**Anthranilate synthase beta subunit 2, chloroplastic (ASB2), Arabidopsis thaliana [Q9FJM5]**

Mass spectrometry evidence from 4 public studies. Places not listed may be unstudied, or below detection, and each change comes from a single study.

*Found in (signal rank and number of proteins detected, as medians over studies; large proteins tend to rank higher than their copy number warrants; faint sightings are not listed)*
* cultured cells | no. 1600 of 2800 (1 study)

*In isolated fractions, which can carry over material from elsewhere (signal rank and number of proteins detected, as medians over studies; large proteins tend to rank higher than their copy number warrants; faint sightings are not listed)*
* cell suspension culture, soluble fraction | no. 1600 of 6000 (1 study)

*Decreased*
* Arabidopsis thaliana suspension cell cultures; phosphate vs phosphite: 1.6× (n=4)
* rosettes of three-week-old Arabidopsis thaliana Col-0 plants; 20 mM H2O2 (30 min) vs water control: quantified only in control 30 min (n=5)